## URA7 (CTP synthase 1), Saccharomyces cerevisiae

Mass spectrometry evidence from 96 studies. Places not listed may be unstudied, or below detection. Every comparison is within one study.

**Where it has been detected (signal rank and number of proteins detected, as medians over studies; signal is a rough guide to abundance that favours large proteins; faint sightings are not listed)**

- cultured cells [rank 440 of 3000 (86 studies, middle half 320 to 720)]
- meiotic cells [rank 950 of 2600 (1 study)]
- colonies [rank 1200 of 2500 (1 study)]

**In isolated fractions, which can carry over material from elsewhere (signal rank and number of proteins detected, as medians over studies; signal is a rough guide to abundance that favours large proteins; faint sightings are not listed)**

- cultured cells, ribosomes [rank 140 of 1900 (1 study)]
- cultured cells, chromatin [rank 330 of 4300 (2 studies, 210 to 450)]
- cultured cells, soluble fraction [rank 290 of 2200 (4 studies, 220 to 360)]
- cultured cells, 24,000 g pellet [rank 370 of 3400 (1 study)]
- cultured cells, 78,000 g pellet [rank 340 of 2800 (1 study)]
- cultured cells, insoluble fraction [rank 360 of 3000 (2 studies, 180 to 540)]
- cultured cells, cytosol [rank 350 of 2600 (1 study)]
- cultured cells, nucleus [rank 410 of 3400 (2 studies, 360 to 460)]
- cultured cells, 12,000 g pellet [rank 430 of 3600 (1 study)]
- cultured cells, crude membranes [rank 540 of 3500 (1 study)]
- cultured cells, 6,000 g pellet [rank 610 of 4000 (1 study)]
- cultured cells, carbonate-washed membranes [rank 520 of 2900 (1 study)]
- cultured cells, vacuolar membrane [rank 500 of 2600 (1 study)]
- cultured cells, mitochondria [rank 720 of 4100 (1 study)]
- cultured cells, 3,000 g pellet [rank 1000 of 3900 (1 study)]
- cultured cells, 1,000 g pellet [rank 1000 of 3900 (1 study)]

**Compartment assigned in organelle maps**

- cytosol [yeast cells]

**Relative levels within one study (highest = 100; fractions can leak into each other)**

- fractions of cultured cells: whole 100, carbonate-washed membranes 44, ER membranes, Rtn1 immunoisolation 42, crude membranes 41
- fractions of cultured cells: cytosol 100, 24,000 g pellet 81, 78,000 g pellet 76, 12,000 g pellet 72, down to 1,000 g pellet 33

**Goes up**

- chromatin fraction of alpha-factor G1-arrested Saccharomyces cerevisiae cells; Zeocin vs untreated, in wild-type cells: 1.4-fold (n=3)
- sucrose gradient fractions of formaldehyde-crosslinked cytoplasmic extracts from Saccharomyces cerevisiae BY4741 cells; 0.45 mM H2O2 (15 min) vs untreated, monosome fraction: 3.7-fold (n=4)
- sucrose gradient fractions of formaldehyde-crosslinked cytoplasmic extracts from Saccharomyces cerevisiae BY4741 cells; 10 mM 3-AT (15 min) vs untreated, monosome fraction: 2.1-fold (n=4)
- Saccharomyces cerevisiae cells; 2 h recovery vs YPE growth, wild type: 2-fold (n=3)
- clarified lysate of Saccharomyces cerevisiae BY4742 cells from log-phase culture; desiccated and rehydrated soluble fraction vs total lysate: 1.5-fold (n=3)

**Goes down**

- wild-type Saccharomyces cerevisiae cells grown in SCD medium; tunicamycin (4 h) vs untreated: 2.1-fold (n=4)
- wild-type Saccharomyces cerevisiae cells grown in SCD medium; tunicamycin (4 h) vs untreated, in rpn4 deletion cells: 1.8-fold (n=4)
- soluble fraction of Saccharomyces cerevisiae cultures; 42 °C for 30 min vs 25 °C: 1.6-fold (n=6)
- soluble fraction of Saccharomyces cerevisiae cultures; 42 °C for 30 min then recovery at 25 °C vs 25 °C: 1.6-fold (n=3)
- Saccharomyces cerevisiae chemostat cultures at dilution rate 0.2 per hour; nitrogen limitation (C/N 30) vs carbon limitation: 1.6-fold (n=2)
- Saccharomyces cerevisiae chemostat cultures at dilution rate 0.2 per hour; nitrogen limitation (C/N 50) vs carbon limitation: 2-fold (n=2)
- Saccharomyces cerevisiae chemostat cultures at dilution rate 0.2 per hour; nitrogen limitation (C/N 115) vs carbon limitation: 2.6-fold (n=2)
- BY4741 yeast cells; NatB catalytic subunit (naa20) knockout vs wild type, both in synthetic complete medium at 30 °C: 1.8-fold (n=4)
- Saccharomyces cerevisiae cells in culture, treated with bortezomib; heat stress 37 °C for 30 min vs 25 °C, both with bortezomib: 1.8-fold (n=3)
- Saccharomyces cerevisiae cells grown in synthetic complete glucose medium; ups1Δ vs wild type: 1.6-fold (n=4)
- whole-cell homogenate of Saccharomyces cerevisiae (strain SSY122) cells grown in SCD medium; 2 ug/ml tunicamycin (3 h) vs untreated: 1.6-fold (n=3)
- Saccharomyces cerevisiae cells; ethanol vs glucose as carbon source, wild type: 2.3-fold (n=4)

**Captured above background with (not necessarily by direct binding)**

- TAP-tag purifications from Saccharomyces cerevisiae cells vs total protein extract of Saccharomyces cerevisiae cells; Dhh1-TAP pull-down vs total extract: 2.2-fold (n=3)

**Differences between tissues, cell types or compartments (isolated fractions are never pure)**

- high-speed sedimentation fractions of cross-linked lysate of Saccharomyces cerevisiae cells expressing Myc-tagged Tpk3; pellet vs supernatant fraction, unstressed: 12-fold lower (n=3)
- Saccharomyces cerevisiae cells expressing Elo3 bait grown in SCD complete medium; Elo3-isolated ER membranes vs whole cell lysate: 1.6-fold lower (n=3)
- Saccharomyces cerevisiae cells expressing Rtn1 bait grown in SCD complete medium; Rtn1-isolated ER membranes vs whole cell lysate: 1.8-fold lower (n=3)